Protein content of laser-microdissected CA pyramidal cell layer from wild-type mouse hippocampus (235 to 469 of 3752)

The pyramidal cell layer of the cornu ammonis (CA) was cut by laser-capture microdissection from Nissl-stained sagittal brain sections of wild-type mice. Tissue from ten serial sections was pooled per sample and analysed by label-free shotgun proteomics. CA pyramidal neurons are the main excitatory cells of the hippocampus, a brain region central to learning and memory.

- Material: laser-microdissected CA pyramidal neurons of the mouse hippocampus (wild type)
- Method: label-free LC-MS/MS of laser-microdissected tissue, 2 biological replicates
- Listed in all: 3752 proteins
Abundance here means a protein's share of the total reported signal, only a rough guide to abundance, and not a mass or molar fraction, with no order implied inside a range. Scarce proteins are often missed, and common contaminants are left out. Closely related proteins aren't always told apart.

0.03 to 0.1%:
Acetyl-CoA acetyltransferase, mitochondrial (Acat1); Acyl-coenzyme A thioesterase 13 (Acot13); Beta-actin-like protein 2 (Actbl2); Alpha-actinin-1 (Actn1); Actin-related protein 2 (Actr2); Actin-related protein 3 (Actr3); Putative adenosylhomocysteinase 3 (Ahcyl2); Activator of 90 kDa heat shock protein ATPase homolog 1 (Ahsa1); Aminoacyl tRNA synthase complex-interacting multifunctional protein 2 (Aimp2); Adenylate kinase isoenzyme 1 (Ak1); Albumin (Alb); Amphiphysin (Amph); Acidic leucine-rich nuclear phosphoprotein 32 family member A (Anp32a); AP-2 complex subunit alpha-1 (Ap2a1).
AP-2 complex subunit alpha-2 (Ap2a2); MICOS complex subunit Mic26 (Apoo); Actin-related protein 2/3 complex subunit 4 (Arpc4); Sodium/potassium-transporting ATPase subunit alpha-1 (Atp1a1); Sodium/potassium-transporting ATPase subunit beta-2 (Atp1b2); Sarcoplasmic/endoplasmic reticulum calcium ATPase 2 (Atp2a2); Plasma membrane calcium-transporting ATPase 2 (Atp2b2); ATP synthase F(1) complex subunit gamma, mitochondrial (Atp5f1c); ATPase inhibitor, mitochondrial (Atp5if1); ATP synthase F(0) complex subunit f, mitochondrial (Atp5mf); ATP synthase F(0) complex subunit j, mitochondrial (Atp5mj); V-type proton ATPase subunit C 1 (Atp6v1c1); V-type proton ATPase subunit D (Atp6v1d); V-type proton ATPase subunit F (Atp6v1f).
Myc box-dependent-interacting protein 1 (Bin1); Transcription factor BTF3 homolog 4 (Btf3l4); CaM kinase-like vesicle-associated protein (Camkv); Cullin-associated NEDD8-dissociated protein 1 (Cand1); Calnexin (Canx); Adenylyl cyclase-associated protein 1 (Cap1); F-actin-capping protein subunit beta (Capzb); T-complex protein 1 subunit beta (Cct2); T-complex protein 1 subunit gamma (Cct3); T-complex protein 1 subunit epsilon (Cct5); T-complex protein 1 subunit theta (Cct8); CUGBP Elav-like family member 2 (Celf2); Cell cycle exit and neuronal differentiation protein 1 (Cend1); CDGSH iron-sulfur domain-containing protein 1 (Cisd1).
Contactin-1 (Cntn1); Coactosin-like protein (Cotl1); Cytochrome c oxidase subunit 7C, mitochondrial (Cox7c); Cathepsin D (Ctsd); Cytochrome c, somatic (Cycs); Drebrin (Dbn1); Dynactin subunit 2 (Dctn2); Spliceosome RNA helicase Ddx39b (Ddx39b); Dihydrolipoyl dehydrogenase, mitochondrial (Dld); Dihydrolipoyllysine-residue succinyltransferase component of 2-oxoglutarate dehydrogenase complex, mitochondrial (Dlst); DnaJ homolog subfamily C member 5 (Dnajc5); Destrin (Dstn); Cytoplasmic dynein 1 heavy chain 1 (Dync1h1); Dynein light chain 1, cytoplasmic (Dynll1).
Elongation factor 1-delta (Eef1d); Elongation factor 2 (Eef2); Eukaryotic initiation factor 4A-II (Eif4a2); Eukaryotic translation initiation factor 4H (Eif4h); Eukaryotic translation initiation factor 5A-1 (Eif5a); Protein phosphatase 1 regulatory subunit 29 (Elfn2); Mammalian ependymin-related protein 1 (Epdr1); Enhancer of rudimentary homolog (Erh); Eukaryotic peptide chain release factor subunit 1 (Etf1); Fumarate hydratase, mitochondrial (Fh); Peptidyl-prolyl cis-trans isomerase FKBP2 (Fkbp2); Ferritin heavy chain (Fth1); Glutamine amidotransferase-like class 1 domain-containing protein 3, mitochondrial (Gatd3); Rab GDP dissociation inhibitor beta (Gdi2).
Glial fibrillary acidic protein (Gfap); Glutathione hydrolase 7 (Ggt7); Glutaminase kidney isoform, mitochondrial (Gls); Glutamate dehydrogenase 1, mitochondrial (Glud1); Glia maturation factor beta (Gmfb); Neuronal membrane glycoprotein M6-b (Gpm6b); Glutamate receptor 1 (Gria1); Histone H1.0 (H1-0); Histone H1.3 (H1-3); Histone H1.4 (H1-4); High mobility group protein B1 (Hmgb1); Heterogeneous nuclear ribonucleoprotein A1 (Hnrnpa1); Heterogeneous nuclear ribonucleoprotein A/B (Hnrnpab); Heterogeneous nuclear ribonucleoprotein D-like (Hnrnpdl).
Heterogeneous nuclear ribonucleoprotein M (Hnrnpm); Heterogeneous nuclear ribonucleoprotein U-like protein 2 (Hnrnpul2); Heat shock 70 kDa protein 12A (Hspa12a); Heat shock 70 kDa protein 4 (Hspa4); Isocitrate dehydrogenase [NAD] subunit gamma 1, mitochondrial (Idh3g); MICOS complex subunit Mic60 (Immt); Prelamin-A/C (Lmna); Limbic system-associated membrane protein (Lsamp); Core histone macro-H2A.1 (Macroh2a1); Microtubule-associated protein 1B (Map1b); Microtubule-associated protein 1 light chain 3 alpha (Map1lc3a); Microtubule-associated protein RP/EB family member 2 (Mapre2); Myotrophin (Mtpn); Myosin light polypeptide 6 (Myl6).
Nascent polypeptide-associated complex subunit alpha (Naca); Beta-soluble NSF attachment protein (Napb); Gamma-soluble NSF attachment protein (Napg); Neurocalcin-delta (Ncald); Neural cell adhesion molecule 1 (Ncam1); Nck-associated protein 1 (Nckap1); Nucleolin (Ncl); Protein NDRG2 (Ndrg2); NADH dehydrogenase [ubiquinone] 1 alpha subcomplex subunit 10, mitochondrial (Ndufa10); NADH dehydrogenase [ubiquinone] 1 alpha subcomplex subunit 13 (Ndufa13); NADH dehydrogenase [ubiquinone] 1 alpha subcomplex subunit 2 (Ndufa2); NADH dehydrogenase [ubiquinone] 1 alpha subcomplex subunit 9, mitochondrial (Ndufa9); NADH dehydrogenase [ubiquinone] 1 beta subcomplex subunit 10 (Ndufb10); NADH dehydrogenase [ubiquinone] 1 subunit C2 (Ndufc2).
NADH-ubiquinone oxidoreductase 75 kDa subunit, mitochondrial (Ndufs1); NADH dehydrogenase [ubiquinone] iron-sulfur protein 3, mitochondrial (Ndufs3); NADH dehydrogenase [ubiquinone] flavoprotein 2, mitochondrial (Ndufv2); Neurofilament light polypeptide (Nefl); Nucleoside diphosphate kinase A (Nme1); Non-POU domain-containing octamer-binding protein (Nono); Nucleophosmin (Npm1); Neuroplastin (Nptn); 2-oxoglutarate dehydrogenase complex component E1 (Ogdh); Ubiquitin thioesterase OTUB1 (Otub1); Polyadenylate-binding protein 1 (Pabpc1); Poly(rC)-binding protein 1 (Pcbp1); Poly(rC)-binding protein 2 (Pcbp2); Dual specificity calcium/calmodulin-dependent 3',5'-cyclic nucleotide phosphodiesterase 1A (Pde1a).
Protein disulfide-isomerase A6 (Pdia6); ATP-dependent 6-phosphofructokinase, liver type (Pfkl); ATP-dependent 6-phosphofructokinase, muscle type (Pfkm); Profilin-2 (Pfn2); Membrane-associated progesterone receptor component 1 (Pgrmc1); Prohibitin 1 (Phb1); Peroxiredoxin-1 (Prdx1); Thioredoxin-dependent peroxide reductase, mitochondrial (Prdx3); Protein kinase C gamma type (Prkcg); Prosaposin (Psap); PH and SEC7 domain-containing protein 3 (Psd3); Proteasome subunit alpha type-6 (Psma6); Proteasome subunit beta type-5 (Psmb5); 26S proteasome non-ATPase regulatory subunit 11 (Psmd11).
26S proteasome non-ATPase regulatory subunit 4 (Psmd4); Paraspeckle component 1 (Pspc1); Parvalbumin alpha (Pvalb); Glycogen phosphorylase, brain form (Pygb); Dihydropteridine reductase (Qdpr); Ras-related protein Rab-11B (Rab11b/Rab11a); Rab11 family-interacting protein 5 (Rab11fip5); Ras-related protein Rab-14 (Rab14); Ras-related protein Rab-21 (Rab21); Ras-related protein Rab-7a (Rab7a); Small ribosomal subunit protein RACK1 (Rack1); RNA binding motif protein, X-linked-like-1 (Rbmxl1); Large ribosomal subunit protein uL1 (Rpl10a); Large ribosomal subunit protein uL5 (Rpl11).
Large ribosomal subunit protein uL11 (Rpl12); Large ribosomal subunit protein eL13 (Rpl13); Large ribosomal subunit protein uL13 (Rpl13a); Large ribosomal subunit protein eL15 (Rpl15); Large ribosomal subunit protein uL22 (Rpl17); Large ribosomal subunit protein eL18 (Rpl18); Large ribosomal subunit protein eL19 (Rpl19); Large ribosomal subunit protein eL22 (Rpl22); Large ribosomal subunit protein eL27 (Rpl27); Large ribosomal subunit protein uL3 (Rpl3); Large ribosomal subunit protein uL4 (Rpl4); Large ribosomal subunit protein uL18 (Rpl5); Large ribosomal subunit protein uL30 (Rpl7); Large ribosomal subunit protein eL8 (Rpl7a).
Large ribosomal subunit protein uL2 (Rpl8); Large ribosomal subunit protein uL6 (Rpl9); Large ribosomal subunit protein uL10 (Rplp0); Dolichyl-diphosphooligosaccharide--protein glycosyltransferase subunit 1 (Rpn1); Small ribosomal subunit protein uS17 (Rps11); Small ribosomal subunit protein eS12 (Rps12); Small ribosomal subunit protein uS15 (Rps13); Small ribosomal subunit protein uS11 (Rps14); Small ribosomal subunit protein eS17 (Rps17); Small ribosomal subunit protein uS13 (Rps18); Small ribosomal subunit protein uS5 (Rps2); Small ribosomal subunit protein uS10 (Rps20); Small ribosomal subunit protein eS21 (Rps21); Small ribosomal subunit protein uS12 (Rps23).
Small ribosomal subunit protein eS26 (Rps26); Small ribosomal subunit protein uS3 (Rps3); Small ribosomal subunit protein eS1 (Rps3a); Small ribosomal subunit protein eS6 (Rps6); Small ribosomal subunit protein eS7 (Rps7); Small ribosomal subunit protein eS8 (Rps8); Small ribosomal subunit protein uS4 (Rps9); Reticulon-1 (Rtn1); Reticulon-4 (Rtn4); Scaffold attachment factor B1 (Safb); Secernin-3 (Scrn3); Succinate dehydrogenase [ubiquinone] flavoprotein subunit, mitochondrial (Sdha); Septin-7 (Septin7); Sideroflexin-3 (Sfxn3).
SH3 domain-binding glutamic acid-rich-like protein 3 (Sh3bgrl3); S-phase kinase-associated protein 1 (Skp1); Mitochondrial glutamate carrier 1 (Slc25a22); Electrogenic sodium bicarbonate cotransporter 1 (Slc4a4); Sodium- and chloride-dependent GABA transporter 1 (Slc6a1); Sodium- and chloride-dependent GABA transporter 3 (Slc6a11); Synaptosomal-associated protein 47 (Snap47); Sorting nexin-1 (Snx1); Sorbin and SH3 domain-containing protein 1 (Sorbs1); Spondin-1 (Spon1); Serine/arginine-rich splicing factor 1 (Srsf1); Serine/arginine-rich splicing factor 2 (Srsf2); Serine/arginine-rich splicing factor 3 (Srsf3); Serine/arginine-rich splicing factor 4 (Srsf4).
Serine/arginine-rich splicing factor 7 (Srsf7); Stress-induced-phosphoprotein 1 (Stip1); Activated RNA polymerase II transcriptional coactivator p15 (Sub1); Succinate--CoA ligase [ADP-forming] subunit beta, mitochondrial (Sucla2); Synaptic vesicle glycoprotein 2A (Sv2a); Heterogeneous nuclear ribonucleoprotein Q (Syncrip); Synaptogyrin-1 (Syngr1); Synaptojanin-1 (Synj1); Transaldolase (Taldo1); T-complex protein 1 subunit alpha (Tcp1); Transketolase (Tkt); Tenascin-R (Tnr); Tropomyosin alpha-3 chain (Tpm3); Nucleoprotein TPR (Tpr).
Translationally-controlled tumor protein (Tpt1); Tubulin alpha-8 chain (Tuba8); Elongation factor Tu, mitochondrial (Tufm); Thioredoxin (Txn); Ubiquitin-conjugating enzyme E2 variant 2 (Ube2v2); Cytochrome b-c1 complex subunit Rieske, mitochondrial (Uqcrfs1); Ubiquitin carboxyl-terminal hydrolase 5 (Usp5); Vesicle-associated membrane protein-associated protein A (Vapa); Non-selective voltage-gated ion channel VDAC3 (Vdac3); WD repeat and FYVE domain-containing protein 3 (Wdfy3); WD repeat-containing protein 1 (Wdr1).